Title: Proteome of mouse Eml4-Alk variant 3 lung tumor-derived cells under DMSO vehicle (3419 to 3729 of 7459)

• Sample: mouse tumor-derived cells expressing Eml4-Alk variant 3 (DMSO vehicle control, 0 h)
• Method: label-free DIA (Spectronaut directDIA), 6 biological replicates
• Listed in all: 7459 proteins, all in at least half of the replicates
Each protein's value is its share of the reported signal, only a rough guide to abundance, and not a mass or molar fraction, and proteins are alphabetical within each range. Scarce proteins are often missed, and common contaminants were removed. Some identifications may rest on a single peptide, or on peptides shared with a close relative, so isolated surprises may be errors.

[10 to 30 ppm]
gene_name	description
Aasdhppt	L-aminoadipate-semialdehyde dehydrogenase-phosphopantetheinyl transferase
Aatf	Protein AATF
Abcb1b	ATP-dependent translocase ABCB1
Acox1	Peroxisomal acyl-coenzyme A oxidase 1
Add3	Gamma-adducin
Afm	Afamin
Agk	Acylglycerol kinase, mitochondrial
Ahctf1	Protein ELYS
Akt2	RAC-beta serine/threonine-protein kinase
Aldh3a1	Aldehyde dehydrogenase, dimeric NADP-preferring
Anapc7	Anaphase-promoting complex subunit 7
Ano6	Anoctamin-6
Apex2	DNA-(apurinic or apyrimidinic site) endonuclease 2
Appl1	DCC-interacting protein 13-alpha
Araf	Serine/threonine-protein kinase A-Raf
Arfgap3	ADP-ribosylation factor GTPase-activating protein 3
Arhgap35	Rho GTPase-activating protein 35
Arhgap5	Rho GTPase-activating protein 5
Arl6	ADP-ribosylation factor-like protein 6
Arln	Sarcoplasmic/endoplasmic reticulum calcium ATPase regulator ARLN
Asb6	Ankyrin repeat and SOCS box protein 6
Atf1	Cyclic AMP-dependent transcription factor ATF-1
Atg5	Autophagy protein 5
Atg7	Ubiquitin-like modifier-activating enzyme ATG7
Atl2	Atlastin-2
Atp5mc2	ATP synthase F(0) complex subunit C2, mitochondrial
Atp6v1d	V-type proton ATPase subunit D
Atp6v1g1	V-type proton ATPase subunit G 1
Axl	Tyrosine-protein kinase receptor UFO
B4galt1	Beta-1,4-galactosyltransferase 1
Bak1	Bcl-2 homologous antagonist/killer
Bcas2	Pre-mRNA-splicing factor SPF27
Bcl2l15	Bcl-2-like protein 15
Bloc1s4	Biogenesis of lysosome-related organelles complex 1 subunit 4
C4b	Complement C4-B
Cab39l	Calcium-binding protein 39-like
Camsap1	Calmodulin-regulated spectrin-associated protein 1
Cbl	E3 ubiquitin-protein ligase CBL
Ccdc102a	Coiled-coil domain-containing protein 102A
Ccdc25	Coiled-coil domain-containing protein 25
Ccdc9	Coiled-coil domain-containing protein 9
Ccnl1	Cyclin-L1
Cd34	Hematopoietic progenitor cell antigen CD34
Cd9	CD9 antigen
Cda	Cytidine deaminase
Cdc23	Cell division cycle protein 23 homolog
Cdc40	Pre-mRNA-processing factor 17
Cdk7	Cyclin-dependent kinase 7
Cenpv	Centromere protein V
Cert1	Ceramide transfer protein
Cfap36	Cilia- and flagella-associated protein 36
Chmp1b1	Charged multivesicular body protein 1B1
Chmp5	Charged multivesicular body protein 5
Cisd3	CDGSH iron-sulfur domain-containing protein 3, mitochondrial
Clca3a1	Calcium-activated chloride channel regulator 3A-1
Clcc1	Chloride channel CLIC-like protein 1
Clu	Clusterin
Cnot7	CCR4-NOT transcription complex subunit 7
Col6a1	Collagen alpha-1(VI) chain
Cp	Ceruloplasmin
Cript	Cysteine-rich PDZ-binding protein
Crtap	Cartilage-associated protein
Csrp1	Cysteine and glycine-rich protein 1
Cxcl5	C-X-C motif chemokine 5
Dctn5	Dynactin subunit 5
Ddx50	ATP-dependent RNA helicase DDX50
Ddx54	ATP-dependent RNA helicase DDX54
Decr2	Peroxisomal 2,4-dienoyl-CoA reductase [(3E)-enoyl-CoA-producing]
Denr	Density-regulated protein
Dhrs3	Short-chain dehydrogenase/reductase 3
Dmac1	Distal membrane-arm assembly complex protein 1
Dmap1	DNA methyltransferase 1-associated protein 1
Dnajc1	DnaJ homolog subfamily C member 1
Dock11	Dedicator of cytokinesis protein 11
Dpp9	Dipeptidyl peptidase 9
Dusp9	Dual specificity protein phosphatase
Ebag9	Receptor-binding cancer antigen expressed on SiSo cells
Ehmt2	Histone-lysine N-methyltransferase EHMT2
Eif2d	Eukaryotic translation initiation factor 2D
Elp6	Elongator complex protein 6
Eml3	Echinoderm microtubule-associated protein-like 3
Eny2	Transcription and mRNA export factor ENY2
Ephx2	Bifunctional epoxide hydrolase 2
Epn1	Epsin-1
Eps8l2	Epidermal growth factor receptor kinase substrate 8-like protein 2
Erbin	Erbin
Etv6	Transcription factor ETV6
Exo1	Exonuclease 1
Eya3	Eyes absent homolog
Faap100	Fanconi anemia core complex-associated protein 100
Fads3	Fatty acid desaturase 3
Fam114a2	Protein FAM114A2
Fam210a	Protein FAM210A
Fam91a1	Protein FAM91A1
Fdx1	Adrenodoxin, mitochondrial
Fhip2a	FHF complex subunit HOOK interacting protein 2A
Flot2	Flotillin-2
Flt1	Vascular endothelial growth factor receptor 1
Fnbp4	Formin-binding protein 4
Fundc2	FUN14 domain-containing protein 2
Gadd45gip1	Large ribosomal subunit protein mL64
Galnt7	N-acetylgalactosaminyltransferase 7
Garre1	Granule-associated Rac and RHOG effector 1
Gatd3	Glutamine amidotransferase-like class 1 domain-containing protein 3, mitochondrial
Gdpd1	Lysophospholipase D GDPD1
Gemin7	Gem-associated protein 7
Gemin8	Gem-associated protein 8
Gid8	Glucose-induced degradation protein 8 homolog
Glmp	Glycosylated lysosomal membrane protein
Glod5	Glyoxalase domain-containing protein 5
Gmds	GDP-mannose 4,6 dehydratase
Gna13	Guanine nucleotide-binding protein subunit alpha-13
Gnaq	Guanine nucleotide-binding protein G(q) subunit alpha
Gnl2	Nucleolar GTP-binding protein 2
Golph3	Golgi phosphoprotein 3
Gpt2	Alanine aminotransferase 2
Gpx1	Glutathione peroxidase 1
Gtf2f2	General transcription factor IIF subunit 2
Haus6	HAUS augmin-like complex, subunit 6
Hax1	HCLS1-associated protein X-1
Hdac3	Histone deacetylase 3
Heatr6	HEAT repeat-containing protein 6
Hibch	3-hydroxyisobutyryl-CoA hydrolase, mitochondrial
Hip1	Huntingtin-interacting protein 1
Hs1bp3	HCLS1-binding protein 3
Htra1	Serine protease HTRA1
Id1	DNA-binding protein inhibitor ID-1
Ifi207	Interferon-activated gene 207
Ift74	Intraflagellar transport protein 74 homolog
Igfbp4	Insulin-like growth factor-binding protein 4
Ikbkg	NF-kappa-B essential modulator
Ints11	Integrator complex subunit 11
IntS13	Integrator complex subunit 13
Iqgap3	IQ motif-containing GTPase-activating protein 3
Irf2bp1	Interferon regulatory factor 2-binding protein 1
Itch	E3 ubiquitin-protein ligase Itchy
Itga11	Integrin alpha-11
Kcmf1	E3 ubiquitin-protein ligase KCMF1
Kctd5	BTB/POZ domain-containing protein KCTD5
Kdm5c	Lysine-specific demethylase 5C
Khdrbs3	KH domain-containing, RNA-binding, signal transduction-associated protein 3
Knstrn	Small kinetochore-associated protein
L2hgdh	L-2-hydroxyglutarate dehydrogenase, mitochondrial
Lamb3	Laminin subunit beta-3
Lclat1	Lysocardiolipin acyltransferase 1
Ly75	Lymphocyte antigen 75
M6pr	Cation-dependent mannose-6-phosphate receptor
Mad1l1	Mitotic spindle assembly checkpoint protein MAD1
Maged1	Melanoma-associated antigen D1
Maged2	MAGE family member D2
Magi3	Membrane-associated guanylate kinase, WW and PDZ domain-containing protein 3
Map4k5	Mitogen-activated protein kinase kinase kinase kinase 5
Mbnl2	Muscleblind-like protein 2
Mdn1	Midasin
Mepce	7SK snRNA methylphosphate capping enzyme
Mettl13	eEF1A lysine and N-terminal methyltransferase
Micos10	MICOS complex subunit Mic10
Mindy3	Ubiquitin carboxyl-terminal hydrolase MINDY-3
Mndal	Myeloid cell nuclear differentiation antigen-like protein
Morc3	MORC family CW-type zinc finger protein 3
Mospd2	Motile sperm domain-containing protein 2
Mrpl41	Large ribosomal subunit protein mL41
Mrpl53	Large ribosomal subunit protein mL53
Mrps11	Small ribosomal subunit protein uS11m
Mrps14	Small ribosomal subunit protein uS14m
Mrrf	Ribosome-recycling factor, mitochondrial
Mtif2	Translation initiation factor IF-2, mitochondrial
Naa35	N-alpha-acetyltransferase 35, NatC auxiliary subunit
Nab1	NGFI-A-binding protein 1
Nbn	Nibrin
Ncapd3	Condensin-2 complex subunit D3
Ncstn	Nicastrin
Ndufs6	NADH dehydrogenase [ubiquinone] iron-sulfur protein 6, mitochondrial
Nelfa	Negative elongation factor A
Nelfe	Negative elongation factor E
Nfib	Nuclear factor 1 B-type
Nfkb2	Nuclear factor NF-kappa-B p100 subunit
Nfx1	Transcriptional repressor NF-X1
Nit1	Deaminated glutathione amidase
Nmnat1	Nicotinamide/nicotinic acid mononucleotide adenylyltransferase 1
Noc4l	Nucleolar complex protein 4 homolog
Nop14	Nucleolar protein 14
Npnt	Nephronectin
Nsmce1	Non-structural maintenance of chromosomes element 1 homolog
Nt5c3a	Cytosolic 5'-nucleotidase 3A
Nt5dc3	5'-nucleotidase domain-containing protein 3
Nt5e	5'-nucleotidase
Nucb2	Nucleobindin-2
Nudt14	Uridine diphosphate glucose pyrophosphatase NUDT14
Nudt16l1	Tudor-interacting repair regulator protein
Numb	Protein numb homolog
Nvl	Nuclear valosin-containing protein-like
Ofd1	Centriole and centriolar satellite protein OFD1
P3h1	Prolyl 3-hydroxylase 1
P4ha2	Procollagen-proline 4-dioxygenase
Pacs1	Phosphofurin acidic cluster sorting protein 1
Pank2	Pantothenate kinase 2, mitochondrial
Pcca	Propionyl-CoA carboxylase alpha chain, mitochondrial
Pdrg1	p53 and DNA damage-regulated protein 1
Pfkfb2	6-phosphofructo-2-kinase
Phactr4	Phosphatase and actin regulator 4
Pigt	GPI-anchor transamidase component PIGT
Pir	Pirin
Pkn1	Serine/threonine-protein kinase N1
Pofut2	GDP-fucose protein O-fucosyltransferase 2
Pphln1	Periphilin-1
Ppic	Peptidyl-prolyl cis-trans isomerase C
Ppig	Peptidyl-prolyl cis-trans isomerase G
Ppl	Periplakin
Ppp1r11	E3 ubiquitin-protein ligase PPP1R11
Ppp1r13l	RelA-associated inhibitor
Ppp2r5a	Serine/threonine-protein phosphatase 2A 56 kDa regulatory subunit alpha isoform
Ppp2r5e	Serine/threonine-protein phosphatase 2A 56 kDa regulatory subunit epsilon isoform
Prp4k	Serine/threonine-protein kinase PRP4 homolog
Prrc1	Protein PRRC1
Ptgs1	Prostaglandin G/H synthase 1
Ptprf	Receptor-type tyrosine-protein phosphatase F
Pus10	tRNA pseudouridine synthase Pus10
Pwwp2a	PWWP domain-containing protein 2A
Q3U6N9	UPF0488 protein C8orf33 homolog
Rab24	Ras-related protein Rab-24
Rab35	Ras-related protein Rab-35
Rab3gap1	Rab3 GTPase-activating protein catalytic subunit
Ranbp10	Ran-binding protein 10
Rasal1	RasGAP-activating-like protein 1
Rbm26	RNA-binding protein 26
Rbpms	RNA-binding protein with multiple splicing
Rhot2	Mitochondrial Rho GTPase 2
Ric8a	Chaperone Ric-8A
Rmdn3	Regulator of microtubule dynamics protein 3
Rpap1	RNA polymerase II-associated protein 1
Rpia	Ribose-5-phosphate isomerase
Rpp38	Ribonuclease P protein subunit p38
Rrp7a	Ribosomal RNA-processing protein 7 homolog A
Rsl24d1	Probable ribosome biogenesis protein RLP24
Rsrc1	Serine/Arginine-related protein 53
Rtf2	Replication termination factor 2
Sap130	Histone deacetylase complex subunit SAP130
Scrn2	Secernin-2
Sdhc	Succinate dehydrogenase cytochrome b560 subunit, mitochondrial
Serpine1	Plasminogen activator inhibitor 1
Setd1a	Histone-lysine N-methyltransferase SETD1A
Skic3	Superkiller complex protein 3
Skt	Sickle tail protein
Slain2	SLAIN motif-containing protein 2
Slc20a2	Sodium-dependent phosphate transporter 2
Slc25a42	Mitochondrial coenzyme A transporter SLC25A42
Slc4a10	Sodium-driven chloride bicarbonate exchanger
Slc4a1ap	Solute carrier family 4 (anion exchanger), member 1, adaptor protein
Smarcad1	SWI/SNF-related matrix-associated actin-dependent regulator of chromatin subfamily A containing DEAD/H box 1
Smarcd1	SWI/SNF-related matrix-associated actin-dependent regulator of chromatin subfamily D member 1
Smarce1	SWI/SNF-related matrix-associated actin-dependent regulator of chromatin subfamily E member 1
Smdt1	Essential MCU regulator, mitochondrial
Smpd2	Sphingomyelin phosphodiesterase 2
Smyd2	N-lysine methyltransferase SMYD2
Snx15	Sorting nexin-15
Snx18	Sorting nexin
Snx4	Sorting nexin-4
Sp1	Transcription factor Sp1
Spc25	Kinetochore protein Spc25
Stat6	Signal transducer and transcription activator 6
Stk25	Serine/threonine-protein kinase 25
Ston1	Stonin-1
Svil	Supervillin
Tab1	TGF-beta-activated kinase 1 and MAP3K7-binding protein 1
Tacc1	Transforming acidic coiled-coil-containing protein 1
Taf9	Transcription initiation factor TFIID subunit 9
Tango6	Transport and Golgi organization protein 6 homolog
Tbc1d10b	TBC1 domain family member 10B
Tbl2	Transducin beta-like protein 2
Tex30	Testis-expressed protein 30
Tfdp1	Transcription factor Dp-1
Tfip11	Tuftelin-interacting protein 11
Tkfc	Triokinase/FMN cyclase
Tma16	Translation machinery-associated protein 16
Tmem209	Transmembrane protein 209
Tmem63b	Mechanosensitive cation channel TMEM63B
Tmem70	Transmembrane protein 70, mitochondrial
Tmem9	Proton-transporting V-type ATPase complex assembly regulator TMEM9
Tor1a	Torsin-1A
Tpbg	Trophoblast glycoprotein
Tpmt	Thiopurine S-methyltransferase
Tprkb	EKC/KEOPS complex subunit Tprkb
Traf7	E3 ubiquitin-protein ligase TRAF7
Trappc11	Trafficking protein particle complex subunit 11
Trappc4	Trafficking protein particle complex subunit 4
Trim32	E3 ubiquitin-protein ligase TRIM32
Triobp	TRIO and F-actin-binding protein
Trmt10c	tRNA methyltransferase 10 homolog C
Trmt5	tRNA (guanine(37)-N(1))-methyltransferase
Tsc22d4	TSC22 domain family protein 4
Ttc39b	Tetratricopeptide repeat protein 39B
Ttc4	Tetratricopeptide repeat protein 4
Ube3d	E3 ubiquitin-protein ligase E3D
Ufsp1	Ufm1-specific protease 1
Ufsp2	Ufm1-specific protease 2
Urm1	Ubiquitin-related modifier 1
Usp24	Ubiquitin carboxyl-terminal hydrolase 24
Utp3	Something about silencing protein 10
Utrn	Utrophin
Vamp8	Vesicle-associated membrane protein 8
Vps45	Vacuolar protein sorting-associated protein 45
Vps52	Vacuolar protein sorting-associated protein 52 homolog
Wdr48	WD repeat-containing protein 48
Xdh	Xanthine dehydrogenase/oxidase
Zc2hc1a	Zinc finger C2HC domain-containing protein 1A
Zc3h4	Zinc finger CCCH domain-containing protein 4
Zmat2	Zinc finger matrin-type protein 2
Znf622	Cytoplasmic 60S subunit biogenesis factor ZNF622
Znhit6	Box C/D snoRNA protein 1
Zw10	Centromere/kinetochore protein zw10 homolog